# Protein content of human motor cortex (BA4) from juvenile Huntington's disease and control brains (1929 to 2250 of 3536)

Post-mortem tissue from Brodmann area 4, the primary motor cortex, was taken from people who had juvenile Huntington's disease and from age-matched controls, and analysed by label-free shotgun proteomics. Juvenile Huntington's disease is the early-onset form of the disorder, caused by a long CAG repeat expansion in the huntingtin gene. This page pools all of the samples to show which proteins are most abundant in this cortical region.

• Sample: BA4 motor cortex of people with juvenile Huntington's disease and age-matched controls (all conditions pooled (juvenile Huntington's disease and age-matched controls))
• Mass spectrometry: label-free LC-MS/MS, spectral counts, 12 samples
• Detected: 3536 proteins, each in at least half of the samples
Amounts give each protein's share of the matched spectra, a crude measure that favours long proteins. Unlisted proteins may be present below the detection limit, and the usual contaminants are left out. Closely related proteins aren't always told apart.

symbol	protein name	abundance (ppm)	found in
LCP1	Plastin-2	100	12/12
SLC2A13	Proton myo-inositol cotransporter	100	11/12
GGH	Gamma-glutamyl hydrolase	100	12/12
VPS33B	Vacuolar protein sorting-associated protein 33B	100	12/12
RAPGEF4	Rap guanine nucleotide exchange factor 4	100	12/12
WASF3	Actin-binding protein WASF3	100	12/12
PALM2AKAP2	PALM2-AKAP2 fusion protein	100	12/12
SRPRB	Signal recognition particle receptor subunit beta	100	12/12
MT-ND4	NADH-ubiquinone oxidoreductase chain 4	100	11/12
SHMT2	Serine hydroxymethyltransferase, mitochondrial	100	12/12
NECAB1	N-terminal EF-hand calcium-binding protein 1	100	12/12
DDHD2	Triacylglycerol hydrolase DDHD2	100	12/12
SDCBP	Syntenin-1	100	12/12
CARHSP1	Calcium-regulated heat-stable protein 1	100	12/12
SCN3B	Sodium channel regulatory subunit beta-3	100	12/12
MTAP	S-methyl-5'-thioadenosine phosphorylase	100	12/12
UCHL3	Ubiquitin carboxyl-terminal hydrolase isozyme L3	100	12/12
MYDGF	Myeloid-derived growth factor	99	12/12
HPX	Hemopexin	99	11/12
SYT12	Synaptotagmin-12	99	11/12
CACNA2D3	Voltage-dependent calcium channel subunit alpha-2/delta-3	99	12/12
CDV3	Protein CDV3 homolog	99	10/12
CLVS2	Clavesin-2	99	12/12
KPNA3	Importin subunit alpha-4	99	12/12
GLTP	Glycolipid transfer protein	98	12/12
SUOX	Sulfite oxidase, mitochondrial	98	12/12
FLII	Protein flightless-1 homolog	98	12/12
ASS1	Argininosuccinate synthase	98	12/12
RDH14	Retinol dehydrogenase 14	98	12/12
S100A16	Protein S100-A16	98	12/12
AP3S1	AP-3 complex subunit sigma-1	98	12/12
EPN2	Epsin-2	98	12/12
GLRX	Glutaredoxin-1	98	12/12
CLIC1	Chloride intracellular channel protein 1	98	12/12
JAM2	Junctional adhesion molecule B	98	12/12
RAD23A	UV excision repair protein RAD23 homolog A	98	12/12
YBX1	Y-box-binding protein 1	98	12/12
PTPRN2	Receptor-type tyrosine-protein phosphatase N2	97	12/12
SPG7	Mitochondrial inner membrane m-AAA protease component paraplegin	97	12/12
SPAG9	C-Jun-amino-terminal kinase-interacting protein 4	97	12/12
UBA5	Ubiquitin-like modifier-activating enzyme 5	97	12/12
DTD1	D-aminoacyl-tRNA deacylase 1	97	12/12
RPS12	Small ribosomal subunit protein eS12	97	12/12
CYB5R2	NADH-cytochrome b5 reductase 2	97	12/12
PSMD5	26S proteasome non-ATPase regulatory subunit 5	96	12/12
ATPAF1	ATP synthase mitochondrial F1 complex assembly factor 1	96	12/12
DNPEP	Aspartyl aminopeptidase	96	12/12
GSTT1	Glutathione S-transferase theta-1	96	10/12
KRAS	GTPase KRas	96	12/12
NCSTN	Nicastrin	96	12/12
RBP1	Retinol-binding protein 1	96	12/12
CNTN4	Contactin-4	96	12/12
S100A6	Protein S100-A6	96	12/12
HDHD3	Haloacid dehalogenase-like hydrolase domain-containing protein 3	96	12/12
ANXA4	Annexin A4	95	12/12
CYTH3	Cytohesin-3	95	12/12
MTSS2	Protein MTSS 2	95	12/12
LRSAM1	E3 ubiquitin-protein ligase LRSAM1	95	12/12
PSMB3	Proteasome subunit beta type-3	95	11/12
DOCK9	Dedicator of cytokinesis protein 9	95	12/12
PITPNC1	Cytoplasmic phosphatidylinositol transfer protein 1	95	12/12
PLCD3	1-phosphatidylinositol 4,5-bisphosphate phosphodiesterase delta-3	94	12/12
YARS2	Tyrosine--tRNA ligase, mitochondrial	94	12/12
GABARAPL1	Gamma-aminobutyric acid receptor-associated protein-like 1	94	12/12
MCCC1	Methylcrotonoyl-CoA carboxylase subunit alpha, mitochondrial	94	12/12
BPNT1	3'(2'),5'-bisphosphate nucleotidase 1	94	12/12
DTX3	Probable E3 ubiquitin-protein ligase DTX3	94	11/12
TNS1	Tensin-1	94	12/12
GALK1	Galactokinase	93	12/12
MECR	Enoyl-[acyl-carrier-protein] reductase, mitochondrial	93	12/12
ARMCX3	Armadillo repeat-containing X-linked protein 3	93	12/12
HMGA1	High mobility group protein HMG-I/HMG-Y	93	12/12
FUNDC2	FUN14 domain-containing protein 2	93	12/12
LYPLA2	Acyl-protein thioesterase 2	93	12/12
RPS25	Small ribosomal subunit protein eS25	92	12/12
DPP3	Dipeptidyl peptidase 3	92	12/12
GK	Glycerol kinase	92	12/12
RALB	Ras-related protein Ral-B	92	12/12
DGKZ	Diacylglycerol kinase zeta	92	12/12
TFRC	Transferrin receptor protein 1	92	12/12
PTPRF	Receptor-type tyrosine-protein phosphatase F	92	12/12
GABRA3	Gamma-aminobutyric acid receptor subunit alpha-3	91	12/12
BDH2	Dehydrogenase/reductase SDR family member 6	91	12/12
VPS33A	Vacuolar protein sorting-associated protein 33A	91	12/12
RHEB	GTP-binding protein Rheb	91	12/12
GBE1	1,4-alpha-glucan-branching enzyme	91	12/12
FAM171A1	Protein FAM171A1	91	12/12
PNPLA6	Patatin-like phospholipase domain-containing protein 6	91	12/12
C2CD4C	C2 calcium-dependent domain-containing protein 4C	91	12/12
ARHGEF12	Rho guanine nucleotide exchange factor 12	91	12/12
NDEL1	Nuclear distribution protein nudE-like 1	91	12/12
DDX19B	ATP-dependent RNA helicase DDX19B	90	12/12
MT-ATP6	ATP synthase F(0) complex subunit a	90	12/12
SNAP29	Synaptosomal-associated protein 29	90	12/12
ACOT8	Acyl-coenzyme A thioesterase 8	90	12/12
RPS28	Small ribosomal subunit protein eS28	90	12/12
SLC6A11	Sodium- and chloride-dependent GABA transporter 3	90	12/12
CISD2	CDGSH iron-sulfur domain-containing protein 2	90	12/12
CADPS2	Calcium-dependent secretion activator 2	89	11/12
FGF1	Fibroblast growth factor 1	89	12/12
MTMR2	Phosphatidylinositol-3,5-bisphosphate 3-phosphatase MTMR2	89	12/12
GNAI3	Guanine nucleotide-binding protein G(i) subunit alpha-3	89	12/12
LIN7C	Protein lin-7 homolog C	89	12/12
OSTF1	Osteoclast-stimulating factor 1	89	12/12
SRM	Spermidine synthase	89	12/12
RETREG2	Reticulophagy regulator 2	88	12/12
APOB	Apolipoprotein B-100	88	11/12
DUT	Deoxyuridine 5'-triphosphate nucleotidohydrolase, mitochondrial	88	12/12
PDAP1	28 kDa heat- and acid-stable phosphoprotein	88	12/12
SRC	Proto-oncogene tyrosine-protein kinase Src	88	12/12
ABCD3	ATP-binding cassette sub-family D member 3	88	12/12
BANF1	Barrier-to-autointegration factor	88	12/12
CYP46A1	Cholesterol 24-hydroxylase	88	12/12
DNAJB11	DnaJ homolog subfamily B member 11	88	12/12
MAP7D2	MAP7 domain-containing protein 2	88	12/12
SCAMP5	Secretory carrier-associated membrane protein 5	88	12/12
RPL22	Large ribosomal subunit protein eL22	88	12/12
CIAPIN1	Anamorsin	87	12/12
GCA	Grancalcin	87	12/12
NFASC	Neurofascin	87	12/12
CARM1	Histone-arginine methyltransferase CARM1	87	12/12
ATP5F1E	ATP synthase F(1) complex subunit epsilon, mitochondrial	87	12/12
PRUNE1	Exopolyphosphatase PRUNE1	87	12/12
PFKFB2	6-phosphofructo-2-kinase/fructose-2,6-bisphosphatase 2	87	12/12
LRRC4B	Leucine-rich repeat-containing protein 4B	87	11/12
RANBP6	Ran-binding protein 6	87	12/12
BCLAF1	Bcl-2-associated transcription factor 1	86	12/12
H2AC20/H2AC18	Histone H2A type 2-C	86	12/12
SUGP2	SURP and G-patch domain-containing protein 2	86	12/12
GPC1	Glypican-1	86	12/12
OCRL	Inositol polyphosphate 5-phosphatase OCRL	86	12/12
DDI2	Protein DDI1 homolog 2	86	12/12
MICOS13	MICOS complex subunit MIC13	86	12/12
TGM2	Protein-glutamine gamma-glutamyltransferase 2	86	12/12
CASTOR2	Cytosolic arginine sensor for mTORC1 subunit 2	86	11/12
ADO	2-aminoethanethiol dioxygenase	86	12/12
CHMP5	Charged multivesicular body protein 5	86	12/12
ATP5MK	ATP synthase F(0) complex subunit k, mitochondrial	86	12/12
GABRB2	Gamma-aminobutyric acid receptor subunit beta-2	85	11/12
CTPS1	CTP synthase 1	85	12/12
MT-ND5	NADH-ubiquinone oxidoreductase chain 5	85	12/12
F8A1	40-kDa huntingtin-associated protein	85	12/12
ELAVL1	ELAV-like protein 1	85	12/12
IGBP1	Immunoglobulin-binding protein 1	85	12/12
BID	BH3-interacting domain death agonist	85	11/12
NUP93	Nuclear pore complex protein Nup93	85	12/12
RPL36	Large ribosomal subunit protein eL36	85	12/12
PCSK1	Neuroendocrine convertase 1	85	11/12
RPS23	Small ribosomal subunit protein uS12	85	12/12
ILVBL	2-hydroxyacyl-CoA lyase 2	85	12/12
KYAT1	Kynurenine--oxoglutarate transaminase 1	85	12/12
PTK2	Focal adhesion kinase 1	85	11/12
MYLK	Myosin light chain kinase, smooth muscle	85	12/12
NUDCD2	NudC domain-containing protein 2	85	12/12
NDUFB7	NADH dehydrogenase [ubiquinone] 1 beta subcomplex subunit 7	85	12/12
TNIK	TRAF2 and NCK-interacting protein kinase	85	12/12
DNAJC13	DnaJ homolog subfamily C member 13	84	12/12
CAV1	Caveolin-1	84	12/12
MAPK8IP3	C-Jun-amino-terminal kinase-interacting protein 3	84	12/12
TPD52L1	Tumor protein D53	84	12/12
TXNDC5	Thioredoxin domain-containing protein 5	84	12/12
WDR48	WD repeat-containing protein 48	84	12/12
REEP2	Receptor expression-enhancing protein 2	84	12/12
ACAD8	Isobutyryl-CoA dehydrogenase, mitochondrial	84	12/12
AGPS	Alkyldihydroxyacetonephosphate synthase, peroxisomal	84	12/12
PLCL2	Inactive phospholipase C-like protein 2	84	12/12
MON2	Protein MON2 homolog	84	12/12
ITPA	Inosine triphosphate pyrophosphatase	83	12/12
B4E171	Tetraspanin	83	12/12
PREX1	Phosphatidylinositol 3,4,5-trisphosphate-dependent Rac exchanger 1 protein	83	12/12
LRRC7	Leucine-rich repeat-containing protein 7	83	12/12
NOVA1	RNA-binding protein Nova-1	83	12/12
NUCKS1	Nuclear ubiquitous casein and cyclin-dependent kinase substrate 1	83	12/12
RPL26	Large ribosomal subunit protein uL24	83	12/12
METAP2	Methionine aminopeptidase 2	83	12/12
SRGAP2	SLIT-ROBO Rho GTPase-activating protein 2	82	12/12
NTPCR	Cancer-related nucleoside-triphosphatase	82	12/12
ECI1	Enoyl-CoA delta isomerase 1, mitochondrial	82	12/12
HDDC2	5'-deoxynucleotidase HDDC2	82	12/12
ATXN2L	Ataxin-2-like protein	82	11/12
TMEM132A	Transmembrane protein 132A	82	11/12
TPR	Nucleoprotein TPR	82	12/12
CRBN	Protein cereblon	82	12/12
PNPLA8	Calcium-independent phospholipase A2-gamma	82	12/12
CEP41	Centrosomal protein of 41 kDa	82	12/12
RPL21	Large ribosomal subunit protein eL21	82	12/12
WBP2	WW domain-binding protein 2	82	11/12
STUM	Protein stum homolog	82	12/12
IMPDH2	Inosine-5'-monophosphate dehydrogenase 2	82	12/12
ARMC1	Armadillo repeat-containing protein 1	81	12/12
PPP1CC	Serine/threonine-protein phosphatase PP1-gamma catalytic subunit	81	12/12
EPDR1	Mammalian ependymin-related protein 1	81	12/12
PPP1R2	Protein phosphatase inhibitor 2	81	12/12
ACYP1	Acylphosphatase-1	81	12/12
PRKAA1	5'-AMP-activated protein kinase catalytic subunit alpha-1	81	12/12
SCYL1	N-terminal kinase-like protein	81	12/12
F3	Tissue factor	80	12/12
CHCHD4	Mitochondrial intermembrane space import and assembly protein 40	80	12/12
HIGD1A	HIG1 domain family member 1A, mitochondrial	80	12/12
HECW2	E3 ubiquitin-protein ligase HECW2	80	12/12
MYO1C	Unconventional myosin-Ic	80	12/12
GNPDA2	Glucosamine-6-phosphate deaminase 2	80	12/12
STX6	Syntaxin-6	80	12/12
GSDME	Gasdermin-E	80	12/12
SLC16A2	Monocarboxylate transporter 8	80	12/12
CPM	Carboxypeptidase M	80	12/12
LMBRD2	G-protein coupled receptor-associated protein LMBRD2	80	12/12
AIP	AH receptor-interacting protein	80	12/12
IPO9	Importin-9	80	12/12
MMAB	Corrinoid adenosyltransferase MMAB	80	12/12
GORASP2	Golgi reassembly-stacking protein 2	80	12/12
SHANK1	SH3 and multiple ankyrin repeat domains protein 1	79	12/12
DPM1	Dolichol-phosphate mannosyltransferase subunit 1	79	12/12
UBE2H	Ubiquitin-conjugating enzyme E2 H	79	12/12
TRAPPC3	Trafficking protein particle complex subunit 3	79	12/12
RIMS3	Regulating synaptic membrane exocytosis protein 3	79	12/12
CYFIP1	Cytoplasmic FMR1-interacting protein 1	79	12/12
ABHD11	sn-1-specific diacylglycerol lipase ABHD11	79	12/12
SLC32A1	Vesicular inhibitory amino acid transporter	79	12/12
ARCN1	Coatomer subunit delta	79	12/12
DIABLO	Diablo IAP-binding mitochondrial protein	79	12/12
RAP1A	Ras-related protein Rap-1A	79	12/12
CSPG5	Chondroitin sulfate proteoglycan 5	78	12/12
DDRGK1	DDRGK domain-containing protein 1	78	12/12
ERGIC1	Endoplasmic reticulum-Golgi intermediate compartment protein 1	78	12/12
ATG3	Ubiquitin-like-conjugating enzyme ATG3	78	12/12
DMWD	Dystrophia myotonica WD repeat-containing protein	78	12/12
HIP1	Huntingtin-interacting protein 1	78	12/12
PLXNB2	Plexin-B2	78	12/12
ACSF2	Medium-chain acyl-CoA ligase ACSF2, mitochondrial	78	11/12
NACA	Nascent polypeptide-associated complex subunit alpha, muscle-specific form	78	12/12
THRAP3	Thyroid hormone receptor-associated protein 3	78	12/12
SNX5	Sorting nexin-5	77	12/12
PIK3R4	Phosphoinositide 3-kinase regulatory subunit 4	77	12/12
CXADR	Coxsackievirus and adenovirus receptor	77	12/12
MAST3	Microtubule-associated serine/threonine-protein kinase 3	77	12/12
SKIC2	Superkiller complex protein 2	77	10/12
TMLHE	Trimethyllysine dioxygenase, mitochondrial	77	11/12
CLVS1	Clavesin-1	77	12/12
LCMT1	Leucine carboxyl methyltransferase 1	77	12/12
BRI3BP	BRI3-binding protein	76	12/12
SPR	Sepiapterin reductase	76	12/12
C1QC	Complement C1q subcomponent subunit C	76	11/12
DCUN1D1	DCN1-like protein 1	76	12/12
PSMB6	Proteasome subunit beta type-6	76	12/12
PFDN5	Prefoldin subunit 5	76	12/12
COMMD9	COMM domain-containing protein 9	75	12/12
TSG101	Tumor susceptibility gene 101 protein	75	12/12
REPS1	RalBP1-associated Eps domain-containing protein 1	75	12/12
SDR39U1	Epimerase family protein SDR39U1	75	12/12
TACC1	Transforming acidic coiled-coil-containing protein 1	75	12/12
PPP2R5B	Serine/threonine-protein phosphatase 2A 56 kDa regulatory subunit beta isoform	75	12/12
EPB41L1	Band 4.1-like protein 1	75	12/12
SF3B2	Splicing factor 3B subunit 2	75	12/12
CRYZL1	Quinone oxidoreductase-like protein 1	75	12/12
H1-10	Histone H1.10	75	12/12
VWA5A	von Willebrand factor A domain-containing protein 5A	75	12/12
GAK	Cyclin-G-associated kinase	75	12/12
LMAN2	Vesicular integral-membrane protein VIP36	75	12/12
PITPNM3	Membrane-associated phosphatidylinositol transfer protein 3	75	12/12
TXNDC12	Thioredoxin domain-containing protein 12	75	12/12
NOL3	Nucleolar protein 3	74	12/12
CCDC136	Coiled-coil domain-containing protein 136	74	10/12
RPTOR	Regulatory-associated protein of mTOR	74	12/12
THEM6	Protein THEM6	74	12/12
COL6A2	Collagen alpha-2(VI) chain	74	8/12
FDX2	Ferredoxin-2, mitochondrial	74	12/12
ISCU	Iron-sulfur cluster assembly enzyme ISCU	74	12/12
RANGAP1	Ran GTPase-activating protein 1	74	12/12
MPDU1	Mannose-P-dolichol utilization defect 1 protein	74	12/12
GCSH	Glycine cleavage system H protein, mitochondrial	74	12/12
NFU1	NFU1 iron-sulfur cluster scaffold homolog, mitochondrial	74	12/12
VPS18	Vacuolar protein sorting-associated protein 18 homolog	74	12/12
SCARB2	Lysosome membrane protein 2	74	12/12
SUMO2	Small ubiquitin-related modifier 2	73	12/12
WNK2	Serine/threonine-protein kinase WNK2	73	12/12
UBE2I	SUMO-conjugating enzyme UBC9	73	12/12
NDUFAF4	NADH dehydrogenase [ubiquinone] 1 alpha subcomplex assembly factor 4	73	12/12
PCBD1	Pterin-4-alpha-carbinolamine dehydratase	73	12/12
EEF1E1	Eukaryotic translation elongation factor 1 epsilon-1	73	12/12
LZTFL1	Leucine zipper transcription factor-like protein 1	73	12/12
ETHE1	Persulfide dioxygenase ETHE1, mitochondrial	73	12/12
LAMP1	Lysosome-associated membrane glycoprotein 1	73	12/12
TMX2	Thioredoxin-related transmembrane protein 2	73	12/12
RSU1	Ras suppressor protein 1	73	12/12
P2RX7	P2X purinoceptor 7	73	11/12
BPHL	Serine hydrolase BPHL	73	10/12
API5	Apoptosis inhibitor 5	73	12/12
ACSF3	Malonate--CoA ligase ACSF3, mitochondrial	73	11/12
NRXN2	Neurexin-2	73	12/12
USP10	Ubiquitin carboxyl-terminal hydrolase 10	72	12/12
KHDRBS3	KH domain-containing, RNA-binding, signal transduction-associated protein 3	72	12/12
ADSL	Adenylosuccinate lyase	72	11/12
KPNA1	Importin subunit alpha-5	72	12/12
TBCE	Tubulin-specific chaperone E	72	12/12
MPRIP	Myosin phosphatase Rho-interacting protein	72	12/12
MTFR1L	Mitochondrial fission regulator 1-like	72	12/12
LYRM7	Complex III assembly factor LYRM7	72	12/12
ARF5	ADP-ribosylation factor 5	72	11/12
EIF3I	Eukaryotic translation initiation factor 3 subunit I	72	12/12
TRNT1	CCA tRNA nucleotidyltransferase 1, mitochondrial	72	12/12
TBK1	Serine/threonine-protein kinase TBK1	72	12/12
PDE12	2',5'-phosphodiesterase 12	72	12/12
C11orf54	Ester hydrolase C11orf54	72	12/12
SNRPA1	U2 small nuclear ribonucleoprotein A'	72	11/12
SHOC2	Leucine-rich repeat protein SHOC-2	72	12/12
PPID	Peptidyl-prolyl cis-trans isomerase D	72	12/12
USP46	Ubiquitin carboxyl-terminal hydrolase 46	71	12/12
CHN1	N-chimaerin	71	12/12
PRKAB1	5'-AMP-activated protein kinase subunit beta-1	71	12/12
SAFB	Scaffold attachment factor B1	71	11/12
HEXB	Beta-hexosaminidase subunit beta	71	11/12
CHGB	Secretogranin-1	71	12/12
SNRPD1	Small nuclear ribonucleoprotein Sm D1	71	12/12
TAMM41	Phosphatidate cytidylyltransferase, mitochondrial	71	11/12
MPST	3-mercaptopyruvate sulfurtransferase	71	11/12
SERPING1	Plasma protease C1 inhibitor	70	12/12
PSMB7	Proteasome subunit beta type-7	70	12/12
PGAM5	Serine/threonine-protein phosphatase PGAM5, mitochondrial	70	11/12
ERI3	ERI1 exoribonuclease 3	70	11/12
SLC25A13	Electrogenic aspartate/glutamate antiporter SLC25A13, mitochondrial	70	12/12
PRRT1	Proline-rich transmembrane protein 1	70	12/12